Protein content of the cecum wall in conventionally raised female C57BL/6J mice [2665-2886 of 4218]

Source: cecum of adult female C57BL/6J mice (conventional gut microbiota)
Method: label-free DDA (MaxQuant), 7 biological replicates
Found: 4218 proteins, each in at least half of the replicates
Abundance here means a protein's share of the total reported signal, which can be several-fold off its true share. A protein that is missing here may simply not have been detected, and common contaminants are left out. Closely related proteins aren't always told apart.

rank	gene	name	share (ppm)	seen in
2665	Anxa13	Annexin A13	11	7/7
2666	Prorsd1	Prolyl-tRNA synthetase associated domain-containing protein 1	11	7/7
2667	Hmga2	High mobility group protein HMGI-C	11	7/7
2668	Mrps18a	Large ribosomal subunit protein mL66	11	7/7
2669	Nek7	Serine/threonine-protein kinase Nek7	11	7/7
2670	Cog2	Conserved oligomeric Golgi complex subunit 2	11	7/7
2671	Mrpl41	Large ribosomal subunit protein mL41	11	7/7
2672	Sdf4	45 kDa calcium-binding protein	11	7/7
2673	Prkaca	cAMP-dependent protein kinase catalytic subunit alpha	11	7/7
2674	Trappc3	Trafficking protein particle complex subunit 3	11	7/7
2675	Gorasp1	Golgi reassembly-stacking protein 1	11	7/7
2676	Fbll1	RNA 2'-O-methyltransferase FBLL1	11	6/7
2677	Tsnax	Translin-associated protein X	11	7/7
2678	Sorbs3	Vinexin	11	6/7
2679	Drg2	Developmentally-regulated GTP-binding protein 2	11	7/7
2680	Ppp2r5a	Serine/threonine-protein phosphatase 2A 56 kDa regulatory subunit alpha isoform	11	7/7
2681	Znf22	Zinc finger protein 22	11	7/7
2682	Naa10	N-alpha-acetyltransferase 10	11	7/7
2683	Galnt6	Polypeptide N-acetylgalactosaminyltransferase 6	11	7/7
2684	Prpf6	Pre-mRNA-processing factor 6	11	7/7
2685	Selenoo	Protein adenylyltransferase SelO, mitochondrial	11	7/7
2686	Ube3a	Ubiquitin-protein ligase E3A	11	7/7
2687	Fam98a	Protein FAM98A	11	7/7
2688	Mrpl15	Large ribosomal subunit protein uL15m	11	7/7
2689	Snrpa	U1 small nuclear ribonucleoprotein A	11	5/7
2690	Pi4ka	Phosphatidylinositol 4-kinase alpha	11	7/7
2691	Entpd1	Ectonucleoside triphosphate diphosphohydrolase 1	11	7/7
2692	Sdf2	Stromal cell-derived factor 2	11	7/7
2693	Fmr1	Fragile X messenger ribonucleoprotein 1	11	7/7
2694	Nup210	Nuclear pore membrane glycoprotein 210	10	7/7
2695	Lsm6	U6 snRNA-associated Sm-like protein LSm6	10	7/7
2696	Yap1	Transcriptional coactivator YAP1	10	7/7
2697	Dynlt3	Dynein light chain Tctex-type 3	10	7/7
2698	Hnf4a	Hepatocyte nuclear factor 4-alpha	10	7/7
2699	Trir	Telomerase RNA component interacting RNase	10	7/7
2700	Mrpl50	Large ribosomal subunit protein mL50	10	7/7
2701	Ppp2r5e	Serine/threonine-protein phosphatase 2A 56 kDa regulatory subunit epsilon isoform	10	7/7
2702	Tmem33	Transmembrane protein 33	10	7/7
2703	Cant1	Soluble calcium-activated nucleotidase 1	10	7/7
2704	Prpf4	U4/U6 small nuclear ribonucleoprotein Prp4	10	7/7
2705	Fam83h	Protein FAM83H	10	7/7
2706	Gabarap	Gamma-aminobutyric acid receptor-associated protein	10	6/7
2707	Rras2	Ras-related protein R-Ras2	10	7/7
2708	Exosc6	Exosome complex component MTR3	10	7/7
2709	Mrps18b	Small ribosomal subunit protein mS40	10	6/7
2710	Mrps2	Small ribosomal subunit protein uS2m	10	7/7
2711	Dock7	Dedicator of cytokinesis protein 7	10	7/7
2712	Opa3	Optic atrophy 3 protein homolog	10	7/7
2713	Vtn	Vitronectin	10	6/7
2714	Smu1	WD40 repeat-containing protein SMU1	10	7/7
2715	Smap	Small acidic protein	10	7/7
2716	Dennd4c	DENN domain-containing protein 4C	10	7/7
2717	Mrpl14	Large ribosomal subunit protein uL14m	10	7/7
2718	Hook1	Protein Hook homolog 1	10	7/7
2719	Hnrnpdl	Heterogeneous nuclear ribonucleoprotein D-like	10	7/7
2720	Dbn1	Drebrin	10	7/7
2721	Crmp1	Dihydropyrimidinase-related protein 1	10	7/7
2722	Iglc3/Iglc2	Ig lambda-3 chain C region	10	7/7
2723	Gba1	Lysosomal acid glucosylceramidase	10	7/7
2724	Sun2	SUN domain-containing protein 2	10	7/7
2725	Pla2g1b	Phospholipase A2	10	6/7
2726	Elapor1	Endosome/lysosome-associated apoptosis and autophagy regulator 1	10	6/7
2727	Golga5	Golgin subfamily A member 5	10	7/7
2728	Tubb4a	Tubulin beta-4A chain	10	7/7
2729	Fn3krp	Ketosamine-3-kinase	10	7/7
2730	Ncbp1	Nuclear cap-binding protein subunit 1	10	6/7
2731	Nfia	Nuclear factor 1 A-type	10	7/7
2732	Slc12a7	Solute carrier family 12 member 7	10	7/7
2733	Arfip2	Arfaptin-2	10	7/7
2734	Cnot1	CCR4-NOT transcription complex subunit 1	10	7/7
2735	Xpo7	Exportin-7	10	7/7
2736	Gapvd1	GTPase-activating protein and VPS9 domain-containing protein 1	10	7/7
2737	Polr2c	DNA-directed RNA polymerase II subunit RPB3	10	7/7
2738	Cr1l	Complement component receptor 1-like protein	10	7/7
2739	Chmp3	Charged multivesicular body protein 3	10	6/7
2740	Znf207	BUB3-interacting and GLEBS motif-containing protein ZNF207	9.9	6/7
2741	Kcmf1	E3 ubiquitin-protein ligase KCMF1	9.9	7/7
2742	Hmbs	Porphobilinogen deaminase	9.9	7/7
2743	Afm	Afamin	9.9	7/7
2744	Elmo3	Engulfment and cell motility protein 3	9.9	7/7
2745	Slc51b	Organic solute transporter subunit beta	9.9	7/7
2746	Psmd10	26S proteasome non-ATPase regulatory subunit 10	9.9	7/7
2747	Vamp8	Vesicle-associated membrane protein 8	9.9	7/7
2748	Clpb	Mitochondrial disaggregase	9.9	6/7
2749	Rufy1	RUN and FYVE domain-containing protein 1	9.9	7/7
2750	Gadd45gip1	Large ribosomal subunit protein mL64	9.9	5/7
2751	Mrpl54	Large ribosomal subunit protein mL54	9.9	6/7
2752	Golga4	Golgin subfamily A member 4	9.9	7/7
2753	Stk39	STE20/SPS1-related proline-alanine-rich protein kinase	9.9	7/7
2754	Mprip	Myosin phosphatase Rho-interacting protein	9.9	6/7
2755	Dgka	Diacylglycerol kinase alpha	9.9	7/7
2756	Ensa	Alpha-endosulfine	9.8	7/7
2757	Mrpl45	Large ribosomal subunit protein mL45	9.8	6/7
2758	Smarcd2	SWI/SNF-related matrix-associated actin-dependent regulator of chromatin subfamily D member 2	9.8	7/7
2759	Srsf5	Serine/arginine-rich splicing factor 5	9.8	6/7
2760	Cpa1	Carboxypeptidase A1	9.7	7/7
2761	Ap3m1	AP-3 complex subunit mu-1	9.7	6/7
2762	Abhd12	Lysophosphatidylserine lipase ABHD12	9.7	6/7
2763	Tfrc	Transferrin receptor protein 1	9.7	7/7
2764	Dctn5	Dynactin subunit 5	9.7	7/7
2765	Mrps15	Small ribosomal subunit protein uS15m	9.7	7/7
2766	Msi2	RNA-binding protein Musashi homolog 2	9.7	6/7
2767	Prodh	Proline dehydrogenase 1, mitochondrial	9.7	7/7
2768	Dpp9	Dipeptidyl peptidase 9	9.7	7/7
2769	Htatip2	Protein HTATIP2	9.7	7/7
2770	Specc1	Cytospin-B	9.7	7/7
2771	Lclat1	Lysocardiolipin acyltransferase 1	9.7	7/7
2772	Pdzd11	PDZ domain-containing protein 11	9.7	7/7
2773	Clasp2	CLIP-associating protein 2	9.7	7/7
2774	Arfgap1	ADP-ribosylation factor GTPase-activating protein 1	9.7	7/7
2775	Serping1	Plasma protease C1 inhibitor	9.7	7/7
2776	Efnb1	Ephrin-B1	9.6	7/7
2777	Ptpn1	Tyrosine-protein phosphatase non-receptor type 1	9.6	6/7
2778	Lmf2	Lipase maturation factor 2	9.6	5/7
2779	Tmem30b	Cell cycle control protein 50B	9.6	7/7
2780	Babam1	BRISC and BRCA1-A complex member 1	9.6	7/7
2781	Chchd4	Mitochondrial intermembrane space import and assembly protein 40	9.6	7/7
2782	Retsat	All-trans-retinol 13,14-reductase	9.6	7/7
2783	Tomm20	Mitochondrial import receptor subunit TOM20 homolog	9.6	7/7
2784	Brcc3	Lys-63-specific deubiquitinase BRCC36	9.6	7/7
2785	Ap3s1	AP-3 complex subunit sigma-1	9.6	7/7
2786	Cdkn2aip	CDKN2A-interacting protein	9.6	7/7
2787	Ufl1	E3 UFM1-protein ligase 1	9.6	7/7
2788	Ccdc93	Coiled-coil domain-containing protein 93	9.6	7/7
2789	Cpox	Oxygen-dependent coproporphyrinogen-III oxidase, mitochondrial	9.5	7/7
2790	Bag1	BAG family molecular chaperone regulator 1	9.5	7/7
2791	Exoc4	Exocyst complex component 4	9.5	7/7
2792	Mrpl32	Large ribosomal subunit protein bL32m	9.5	7/7
2793	Mcm4	DNA replication licensing factor MCM4	9.5	6/7
2794	Itih5	Inter-alpha-trypsin inhibitor heavy chain H5	9.5	7/7
2795	Aldh3b2/Aldh3b3	Aldehyde dehydrogenase family 3 member B2	9.4	7/7
2796	Serpina6	Corticosteroid-binding globulin	9.4	7/7
2797	Cd47	Leukocyte surface antigen CD47	9.4	6/7
2798	Arhgap27	Rho GTPase-activating protein 27	9.4	7/7
2799	Npm3	Nucleoplasmin-3	9.4	7/7
2800	Pla2g4a	Cytosolic phospholipase A2	9.4	7/7
2801	Pip4k2c	Phosphatidylinositol 5-phosphate 4-kinase type-2 gamma	9.4	7/7
2802	Jph2	Junctophilin-2	9.4	7/7
2803	Eno2	Gamma-enolase	9.4	6/7
2804	Snap23	Synaptosomal-associated protein 23	9.3	7/7
2805	Mff	Mitochondrial fission factor	9.3	6/7
2806	Rbm7	RNA-binding protein 7	9.3	7/7
2807	Mrps25	Small ribosomal subunit protein mS25	9.3	6/7
2808	Smad2	Mothers against decapentaplegic homolog 2	9.3	6/7
2809	Cst3	Cystatin-C	9.3	7/7
2810	Acy3	N-acyl-aromatic-L-amino acid amidohydrolase (carboxylate-forming)	9.3	7/7
2811	Gigyf2	GRB10-interacting GYF protein 2	9.3	7/7
2812	Rilp	Rab-interacting lysosomal protein	9.3	5/7
2813	Coq6	Ubiquinone biosynthesis monooxygenase COQ6, mitochondrial	9.3	7/7
2814	Yes1	Tyrosine-protein kinase Yes	9.2	7/7
2815	Pts	6-pyruvoyl tetrahydrobiopterin synthase	9.2	6/7
2816	Nup50	Nuclear pore complex protein Nup50	9.2	7/7
2817	Rnaset2	Ribonuclease T2	9.1	7/7
2818	Ppcs	Phosphopantothenate--cysteine ligase	9.1	7/7
2819	Atxn10	Ataxin-10	9.1	7/7
2820	Ufd1	Ubiquitin recognition factor in ER-associated degradation protein 1	9.1	7/7
2821	Cyp2d26	Cytochrome P450 2D26	9.1	7/7
2822	Fam20b	Glycosaminoglycan xylosylkinase	9.1	7/7
2823	Vps13c	Intermembrane lipid transfer protein VPS13C	9.1	7/7
2824	Timm8b	Mitochondrial import inner membrane translocase subunit Tim8 B	9.1	7/7
2825	Ogt	UDP-N-acetylglucosamine--peptide N-acetylglucosaminyltransferase 110 kDa subunit	9.1	7/7
2826	Tigar	Fructose-2,6-bisphosphatase TIGAR	9.1	7/7
2827	Sec63	Translocation protein SEC63 homolog	9	7/7
2828	Pfdn5	Prefoldin subunit 5	9	7/7
2829	Ndufa3	NADH dehydrogenase [ubiquinone] 1 alpha subcomplex subunit 3	9	6/7
2830	Sirt2	NAD-dependent protein deacetylase sirtuin-2	9	7/7
2831	Edc4	Enhancer of mRNA-decapping protein 4	9	6/7
2832	Rab5a	Ras-related protein Rab-5A	8.9	7/7
2833	Nat2	Arylamine N-acetyltransferase 2	8.9	7/7
2834	Bckdhb	2-oxoisovalerate dehydrogenase subunit beta, mitochondrial	8.9	7/7
2835	Fen1	Flap endonuclease 1	8.9	7/7
2836	Ciapin1	Anamorsin	8.9	7/7
2837	Fdx1	Adrenodoxin, mitochondrial	8.9	6/7
2838	Prpf31	U4/U6 small nuclear ribonucleoprotein Prp31	8.9	7/7
2839	Ythdf2	YTH domain-containing family protein 2	8.8	7/7
2840	RtcA	RNA 3'-terminal phosphate cyclase	8.8	7/7
2841	Igkv9-120	Immunoglobulin kappa chain variable 9-120	8.8	5/7
2842	Polr2h	DNA-directed RNA polymerases I, II, and III subunit RPABC3	8.8	7/7
2843	Dcaf8	DDB1- and CUL4-associated factor 8	8.8	7/7
2844	Pdk2	[Pyruvate dehydrogenase (acetyl-transferring)] kinase isozyme 2, mitochondrial	8.8	7/7
2845	Chchd7	Coiled-coil-helix-coiled-coil-helix domain-containing protein 7	8.8	6/7
2846	Ttc1	Tetratricopeptide repeat protein 1	8.7	7/7
2847	Cstf2	Cleavage stimulation factor subunit 2	8.7	7/7
2848	Dis3	Exosome complex exonuclease RRP44	8.7	7/7
2849	Git2	ARF GTPase-activating protein GIT2	8.7	7/7
2850	Usp19	Ubiquitin carboxyl-terminal hydrolase 19	8.7	7/7
2851	Ubl5	Ubiquitin-like protein 5	8.7	6/7
2852	Nherf2	Na(+)/H(+) exchange regulatory cofactor NHE-RF2	8.7	7/7
2853	Commd9	COMM domain-containing protein 9	8.7	7/7
2854	Pttg1ip	Pituitary tumor-transforming gene 1 protein-interacting protein	8.7	4/7
2855	Satb2	DNA-binding protein SATB2	8.7	7/7
2856	Nudt5	ADP-sugar pyrophosphatase	8.7	7/7
2857	Mrpl44	Large ribosomal subunit protein mL44	8.7	7/7
2858	Espn	Espin	8.7	7/7
2859	Abr	Active breakpoint cluster region-related protein	8.7	7/7
2860	B4galt1	Beta-1,4-galactosyltransferase 1	8.7	6/7
2861	Sepsecs	O-phosphoseryl-tRNA(Sec) selenium transferase	8.6	7/7
2862	Hkdc1	Hexokinase HKDC1	8.6	6/7
2863	Emc8	ER membrane protein complex subunit 8	8.6	6/7
2864	Coa7	Cytochrome c oxidase assembly factor 7	8.6	7/7
2865	Deptor	DEP domain-containing mTOR-interacting protein	8.6	7/7
2866	Chmp2b	Charged multivesicular body protein 2b	8.6	6/7
2867	Mcfd2	Multiple coagulation factor deficiency protein 2 homolog	8.5	6/7
2868	Mrps6	Small ribosomal subunit protein bS6m	8.5	7/7
2869	Mrpl55	Large ribosomal subunit protein mL55	8.5	7/7
2870	Eif2b4	Translation initiation factor eIF2B subunit delta	8.5	7/7
2871	Pkn1	Serine/threonine-protein kinase N1	8.5	7/7
2872	Xrcc6	X-ray repair cross-complementing protein 6	8.5	7/7
2873	Cmtr1	Cap-specific mRNA (nucleoside-2'-O-)-methyltransferase 1	8.5	7/7
2874	Map1s	Microtubule-associated protein 1S	8.5	7/7
2875	Ogfr	Opioid growth factor receptor	8.4	6/7
2876	Cgref1	Cell growth regulator with EF hand domain protein 1	8.4	7/7
2877	Pold1	DNA polymerase delta catalytic subunit	8.4	7/7
2878	Hdgfl2	Hepatoma-derived growth factor-related protein 2	8.4	7/7
2879	Gap43	Neuromodulin	8.4	7/7
2880	Cd74	H-2 class II histocompatibility antigen gamma chain	8.4	6/7
2881	Ipo4	Importin-4	8.4	7/7
2882	Rtn1	Reticulon-1	8.3	7/7
2883	Slc35a2	UDP-galactose translocator	8.3	7/7
2884	Pds5b	Sister chromatid cohesion protein PDS5 homolog B	8.3	7/7
2885	Nek9	Serine/threonine-protein kinase Nek9	8.3	7/7
2886	Leg1	Protein LEG1 homolog	8.3	4/7